## Nuclear transcription factor, X-box binding 1 (NFX1), Gallus gallus

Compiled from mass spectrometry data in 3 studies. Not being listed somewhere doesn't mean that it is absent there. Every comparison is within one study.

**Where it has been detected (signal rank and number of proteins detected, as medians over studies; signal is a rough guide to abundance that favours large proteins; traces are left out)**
- liver	rank 2300 of 5300 (1 study)
- bursa of Fabricius (Gallus gallus with Reticuloendotheliosis virus)	rank 3700 of 5600 (1 study)

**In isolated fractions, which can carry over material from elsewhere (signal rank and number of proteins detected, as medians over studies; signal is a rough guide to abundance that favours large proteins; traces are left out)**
- DT40 cells, chromatin	rank 970 of 3800 (1 study)